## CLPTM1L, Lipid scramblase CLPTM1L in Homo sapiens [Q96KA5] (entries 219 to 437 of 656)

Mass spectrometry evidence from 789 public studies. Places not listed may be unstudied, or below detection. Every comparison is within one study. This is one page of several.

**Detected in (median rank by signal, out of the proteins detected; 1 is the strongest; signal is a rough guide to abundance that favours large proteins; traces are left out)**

  coronary artery smooth muscle cells; rank 2100 of 3800 (1 study)
  THP-1 cells; rank 2400 of 4800 (16 studies, middle half 2000 to 2600)
  HepG2 cells; rank 2900 of 7200 (15 studies, middle half 2200 to 3400)
  osteosarcoma cells; rank 2900 of 7100 (1 study)
  subcutaneous adipose tissue; rank 2400 of 4800 (2 studies, 870 to 3900)
  cardiac endothelial cells; rank 3100 of 8400 (1 study)
  astrocytes; rank 2400 of 4800 (2 studies, 2300 to 2400)
  MDA-MB-231 cells; rank 2400 of 4900 (22 studies, middle half 2000 to 2700)
  pancreatic islets; rank 2900 of 6900 (1 study)
  MOLT-4 cells; rank 2700 of 6100 (1 study)
  PeTa cells; rank 2100 of 3700 (1 study)
  epithelial cells; rank 1800 of 2900 (1 study)
  cancer cell lines; rank 2800 of 6600 (1 study)
  ARPE-19 cells; rank 2800 of 6600 (2 studies, 2500 to 3100)
  A2780 cells; rank 3000 of 7300 (3 studies, 2600 to 4400)
  HAP1 cells; rank 2900 of 7100 (10 studies, middle half 2600 to 3400)
  RERF-LC-KJ cells; rank 2000 of 3300 (1 study)
  hepatocyte-like cells; rank 2000 of 3300 (1 study)
  HaCaT cells; rank 3300 of 9000 (2 studies, 2200 to 4500)
  MOLM-13 cells; rank 3000 of 7600 (2 studies, 2000 to 4000)
  AML cells; rank 2700 of 6000 (3 studies, 2600 to 3000)
  astrocytes (Homo sapiens with Human immunodeficiency virus 1 with Severe acute respiratory syndrome coronavirus 2); rank 2600 of 5600 (1 study)
  dermal microvascular endothelial cells; rank 2900 of 6700 (2 studies, 1700 to 4100)
  iPSC-derived cardiomyocytes; rank 2800 of 6300 (4 studies, 2300 to 3200)
  ML-2 cells; rank 2700 of 5800 (1 study)
  glioblastoma primary cells; rank 2000 of 3200 (1 study)
  LPS141 cells; rank 2900 of 6600 (1 study)
  giant cell tumor of bone cells; rank 3000 of 7000 (1 study)
  3D bone model; rank 2100 of 3300 (1 study)
  astrocytes (Homo sapiens with Severe acute respiratory syndrome coronavirus 2); rank 2700 of 5600 (1 study)
  VCaP cells; rank 2800 of 6300 (2 studies, 2800 to 2900)
  colorectal tumor; rank 3200 of 8000 (2 studies, 2300 to 4100)
  NCI-H292 cells; rank 2800 of 6000 (1 study)
  cardiac microtissue; rank 2100 of 3300 (1 study)
  CD8+ CAR-T cells; rank 2900 of 6400 (1 study)
  colon organoids; rank 3100 of 7500 (1 study)
  U251 cells; rank 2700 of 5400 (3 studies, 2200 to 3200)
  Caco-2 cells; rank 2400 of 4500 (3 studies, 2400 to 2600)
  UT-7 cells; rank 2800 of 5900 (1 study)
  myotubes; rank 2200 of 3700 (2 studies, 1400 to 3000)
  iPSC-derived neural cells; rank 3300 of 8300 (1 study)
  dermal lymphatic endothelial cells; rank 2500 of 4600 (1 study)
  fibroblasts; rank 2500 of 4700 (5 studies, 1400 to 3600)
  PL-21 cells; rank 2800 of 5700 (1 study)
  skin organoid epidermis; rank 3100 of 7100 (1 study)
  H460 cells; rank 3000 of 6500 (1 study)
  MCF7-TR cells; rank 2000 of 3100 (1 study)
  HFF-1 cells (Homo sapiens with Human betaherpesvirus 5); rank 2600 of 5100 (1 study)
  OE33 cells; rank 2500 of 4600 (2 studies, 1700 to 3200)
  cancer-associated fibroblasts; rank 3000 of 6700 (2 studies, 2900 to 3100)
  SET-2 cells; rank 2800 of 5900 (1 study)
  A375 cells; rank 2900 of 6100 (9 studies, middle half 2600 to 4000)
  HCT116 cells; rank 2900 of 6300 (21 studies, middle half 2700 to 3900)
  SUM159PT cells; rank 2800 of 5600 (5 studies, 1700 to 3300)
  A549-ACE2 cells; rank 2800 of 5700 (3 studies, 2100 to 3300)
  synovial fibroblasts; rank 2900 of 6000 (1 study)
  SK-MEL-239 cells; rank 2500 of 4700 (1 study)
  acute myeloid leukemia cells; rank 2400 of 4300 (1 study)
  Ishikawa cells; rank 2700 of 5400 (2 studies, 2100 to 3400)
  THP-1 macrophages; rank 2700 of 5200 (6 studies, 1600 to 3400)
  BxPC-3 cells; rank 2200 of 3400 (2 studies, 2100 to 2200)
  SKOV3-IP1 cells; rank 3000 of 6300 (1 study)
  H1975 cells; rank 2100 of 3000 (1 study)
  BT-549 cells; rank 3200 of 7200 (2 studies, 2600 to 3800)
  limbal epithelial stem cells; rank 2400 of 4100 (1 study)
  brain microvascular endothelial cells; rank 2600 of 4900 (5 studies, 2100 to 3300)
  intestinal organoid monolayers (Homo sapiens with microbial community); rank 3000 of 6300 (1 study)
  MKL-1 cells (Homo sapiens with Merkel cell polyomavirus); rank 2400 of 3900 (1 study)
  kidney endothelial cells; rank 3500 of 8500 (1 study)
  JSQ-3 cells; rank 2100 of 3300 (1 study)
  adrenal gland; rank 3100 of 6900 (2 studies, 3000 to 3300)
  myoblasts (Homo sapiens with Zika virus); rank 2200 of 3300 (1 study)
  K029A cells; rank 3100 of 6600 (1 study)
  peripheral blood AML blasts; rank 2800 of 5500 (1 study)
  A431 cells; rank 3400 of 8000 (2 studies, 3000 to 3800)
  OCI-Ly1 cells; rank 3400 of 7900 (1 study)
  pancreatic duct-like organoids; rank 2500 of 4200 (1 study)
  MM6 cells; rank 3000 of 5900 (1 study)
  SK-BR-3 cells; rank 2600 of 4400 (2 studies, 1900 to 3200)
  T-ALL cells; rank 2700 of 4800 (2 studies, 1300 to 4000)
  PSN1 cells; rank 3600 of 8900 (1 study)
  A549 cells (Homo sapiens with Influenza B virus); rank 2800 of 5300 (1 study)
  lung endothelial cells; rank 3600 of 8500 (1 study)
  NB4 cells; rank 3000 of 6000 (1 study)
  OCI-AML3 cells; rank 2600 of 4300 (3 studies, 2000 to 2800)
  transplanted colon organoids; rank 2700 of 4700 (1 study)
  craniopharyngioma; rank 2300 of 3600 (1 study)
  peripheral blood leukemia cells; rank 2900 of 5600 (3 studies, 2900 to 3000)
  NCI-H838 cells; rank 2200 of 3100 (1 study)
  iPSC-derived cardiac cells; rank 3200 of 6800 (1 study)
  jejunal enterocytes; rank 3100 of 6200 (1 study)
  PLB-985 cells; rank 3000 of 5900 (1 study)
  myoblasts; rank 2300 of 3400 (1 study)
  SK-MEL-28 cells; rank 4100 of 11000 (1 study)
  SD-1 cells; rank 3000 of 5700 (1 study)
  H1299 cells; rank 3400 of 7500 (2 studies, 3000 to 3800)
  kidney organoids; rank 2600 of 4200 (1 study)
  Kasumi-1 cells; rank 3000 of 5900 (1 study)
  aortic endothelial cells; rank 3600 of 8600 (1 study)
  iPSC-derived midbrain dopaminergic neurons; rank 3200 of 6800 (2 studies, 3000 to 3500)
  22Rv1 cells; rank 3000 of 6000 (5 studies, 1300 to 4400)
  DAOY cells; rank 3000 of 5900 (2 studies, 2200 to 3900)
  trophectoderm-like cells; rank 3700 of 8600 (1 study)
  RH36 cells; rank 2600 of 4300 (1 study)
  liver; rank 2800 of 5000 (12 studies, middle half 2400 to 3100)
  U-937 cells; rank 3200 of 6400 (3 studies, 2300 to 3500)
  colon mucosa; rank 2700 of 4600 (2 studies, 2500 to 2900)
  MCF10A cells; rank 3400 of 7200 (5 studies, 2300 to 3700)
  brain endothelial cells; rank 3700 of 8500 (1 study)
  tumor pericytes; rank 3000 of 5600 (1 study)
  KGN cells; rank 2700 of 4600 (2 studies, 2600 to 2800)
  renal proximal tubular epithelial cells; rank 3200 of 6400 (1 study)
  LNCaP cells; rank 3200 of 6100 (6 studies, 1400 to 3600)
  keratinocytes; rank 2700 of 4500 (2 studies, 2000 to 3400)
  neural progenitor cells; rank 3500 of 7300 (3 studies, 3000 to 4300)
  renal proximal tubular epithelial cells (Homo sapiens with BK polyomavirus); rank 3200 of 6400 (1 study)
  brain organoids (Homo sapiens with Oropouche virus); rank 2900 of 5200 (1 study)
  iPSC-derived neuronal cells; rank 3600 of 7600 (1 study)
  WaGa cells (Homo sapiens with Merkel cell polyomavirus); rank 2600 of 4200 (1 study)
  KBM-7 cells; rank 3500 of 7500 (1 study)
  Mono-Mac-6 cells; rank 3200 of 6000 (1 study)
  liver spheroids; rank 3100 of 5900 (1 study)
  pericytes; rank 3300 of 6500 (1 study)
  stem cell-derived cardiomyocyte aggregates; rank 2600 of 4000 (1 study)
  U1 cells (Homo sapiens with Human immunodeficiency virus 1); rank 3300 of 6400 (1 study)
  patient-derived glioblastoma cells; rank 2600 of 4100 (1 study)
  liver sinusoidal endothelial cells; rank 3400 of 6800 (1 study)
  SW1990 cells; rank 3500 of 7000 (1 study)
  SKM-1 cells; rank 3200 of 6000 (1 study)
  MV4-11 cells; rank 3400 of 6700 (5 studies, 1700 to 4200)
  SIG-M5 cells; rank 3200 of 5800 (1 study)
  OVCAR-8 cells; rank 3300 of 6300 (2 studies, 2600 to 4000)
  QH cells; rank 2500 of 3500 (1 study)
  THP-1 macrophages (Homo sapiens with Vaccinia virus); rank 3500 of 7200 (1 study)
  RS4;11 cells; rank 3200 of 5800 (1 study)
  iPSC-derived cardioids; rank 2800 of 4600 (1 study)
  MEG-01 cells; rank 3600 of 7300 (2 studies, 3000 to 4100)
  thoracic aorta; rank 3400 of 6800 (1 study)
  blastocyst; rank 3200 of 5800 (1 study)
  oral squamous cell carcinoma; rank 2800 of 4600 (1 study)
  1321N1 cells; rank 4400 of 11000 (1 study)
  cultured breast cell line; rank 3500 of 6900 (1 study)
  vertebra bone marrow; rank 3100 of 5400 (1 study)
  A549-hACE2 cells (Homo sapiens with Severe acute respiratory syndrome coronavirus 2); rank 3400 of 6700 (1 study)
  macrophages; rank 2600 of 3900 (1 study)
  D283 Med cells; rank 4100 of 9600 (1 study)
  endothelial cells; rank 2800 of 4300 (1 study)
  A1847 cells; rank 2800 of 4400 (1 study)
  HFFF2 cells (Homo sapiens with Human betaherpesvirus 5); rank 3500 of 6800 (1 study)
  A549-hACE2 cells; rank 3500 of 6700 (1 study)
  skin; rank 2900 of 4700 (1 study)
  pelvis bone marrow; rank 3200 of 5500 (1 study)
  IMR-90 cells; rank 3700 of 7500 (1 study)
  HPAF-II cells; rank 3000 of 4900 (1 study)
  OECM-1 cells; rank 3500 of 6700 (1 study)
  SK-N-BE(2)-C cells; rank 3000 of 4700 (1 study)
  pancreas; rank 3400 of 6300 (2 studies, 3100 to 3700)
  ME-1 cells; rank 3300 of 5800 (1 study)
  lentoid bodies; rank 4000 of 8700 (1 study)
  MelJuSo cells; rank 3500 of 6700 (1 study)
  Ewing sarcoma xenograft tumors (Homo sapiens with Mus musculus); rank 3200 of 5600 (1 study)
  MDA-MB-231-LM2 cells; rank 3300 of 5600 (1 study)
  451Lu cells; rank 2700 of 4000 (1 study)
  EOL-1 cells; rank 3300 of 5900 (1 study)
  metastatic pancreatic ductal adenocarcinoma tumor; rank 3600 of 7000 (1 study)
  sperm; rank 3100 of 5000 (3 studies, 2700 to 3500)
  retinal pigment epithelium; rank 3700 of 7100 (1 study)
  ovarian tumor; rank 3800 of 7300 (3 studies, 3500 to 4100)
  AML blasts; rank 3400 of 5800 (2 studies, 3200 to 3500)
  pluripotent stem cells; rank 3300 of 5600 (1 study)
  fibroblasts (Homo sapiens with Murine respirovirus); rank 3800 of 7300 (1 study)
  peripheral blood mononuclear cells; rank 3500 of 6300 (3 studies, 3200 to 4200)
  monocyte-derived macrophages; rank 3400 of 5800 (4 studies, 2300 to 4000)
  CD34+ bone marrow cells; rank 2800 of 4100 (1 study)
  jejunal mucosa; rank 3600 of 6400 (1 study)
  microglia; rank 3800 of 7200 (1 study)
  glioma stem cells; rank 4100 of 8500 (2 studies, 3600 to 4600)
  cortical organoids; rank 3200 of 4900 (3 studies, 2500 to 3200)
  WM239A cells; rank 3800 of 7200 (1 study)
  pancreatic tumor; rank 3900 of 7600 (1 study)
  colon; rank 3000 of 4400 (1 study)
  mammary xenograft tumor (Homo sapiens with Mus musculus); rank 4100 of 8300 (1 study)
  patient-derived tumoroids; rank 3700 of 6600 (1 study)
  embryoid bodies; rank 3900 of 7200 (1 study)
  SK-OV-3 cells; rank 3200 of 4900 (1 study)
  ovarian clear cell carcinoma cells; rank 3600 of 6100 (1 study)
  lymphoma cell lines; rank 4400 of 9100 (1 study)
  RC-K8 cells; rank 4100 of 7800 (1 study)
  lung; rank 3900 of 7300 (4 studies, 2900 to 6200)
  CD4+CCR6+ T cells; rank 3300 of 5000 (1 study)
  KG-1 cells; rank 3600 of 6000 (1 study)
  colon goblet cells; rank 3800 of 6800 (1 study)
  cholangiocytes; rank 4000 of 7500 (1 study)
  U-87 MG cells; rank 4100 of 7900 (2 studies, 3200 to 5000)
  LS174T cells; rank 3600 of 6000 (1 study)
  testis; rank 3500 of 5700 (1 study)
  KCNR cells; rank 4300 of 8700 (1 study)
  IGROV1 cells; rank 3300 of 5200 (1 study)
  RKO cells; rank 3900 of 7100 (4 studies, 3100 to 4100)
  SEM cells; rank 4200 of 8100 (1 study)
  embryonic stem cells; rank 4000 of 7200 (5 studies, 3400 to 6200)
  pericytes (Homo sapiens with Human immunodeficiency virus 1 with Severe acute respiratory syndrome coronavirus 2); rank 3800 of 6500 (1 study)
  AGS cells; rank 3400 of 5300 (3 studies, 3100 to 4000)
  pericytes (Homo sapiens with Severe acute respiratory syndrome coronavirus 2); rank 3800 of 6500 (1 study)
  exocrine pancreas parenchyma; rank 3600 of 5900 (1 study)
  memory T cells; rank 3500 of 5500 (1 study)
  ERα-CALUX cells; rank 3200 of 4700 (1 study)
  dentate gyrus; rank 3300 of 4900 (1 study)
  HEL92.1.7 cells; rank 3600 of 5800 (1 study)
  Mast97 cells; rank 4400 of 8700 (1 study)
  AC16 cells; rank 3800 of 6500 (2 studies, 3600 to 4100)
  coronary artery endothelial cells; rank 3300 of 4800 (1 study)
  Capan-2 cells; rank 3300 of 4900 (1 study)
  left ventricle; rank 3900 of 6700 (2 studies, 3700 to 4100)
  iPSC-derived cortical neurons; rank 3500 of 5500 (2 studies, 3000 to 4100)
  differentiated neural progenitor cells; rank 3700 of 5900 (1 study)
  jejunal enteroids; rank 3900 of 6700 (1 study)
  GSC456 glioblastoma stem cells; rank 4000 of 7000 (1 study)
  DKFZ-BT66 cells; rank 3700 of 5700 (1 study)